## ndab-2 (Acyl carrier protein), Caenorhabditis elegans [Q20122]

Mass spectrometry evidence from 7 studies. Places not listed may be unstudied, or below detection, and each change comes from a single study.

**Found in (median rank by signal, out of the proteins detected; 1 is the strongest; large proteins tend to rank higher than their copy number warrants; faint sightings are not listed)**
whole organism: no. 880 of 5100 (3 studies, 310 to 1600)
intestine: no. 920 of 2200 (1 study)
whole animal: no. 2100 of 4700 (2 studies, 1300 to 2900)

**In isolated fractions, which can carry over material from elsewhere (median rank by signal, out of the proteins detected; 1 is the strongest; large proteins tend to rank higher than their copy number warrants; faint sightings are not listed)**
whole animal, polysomes: no. 350 of 2900 (1 study)

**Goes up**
insoluble protein aggregates from Caenorhabditis elegans | day 6 vs day 0, wild type | 1.5x (n=3)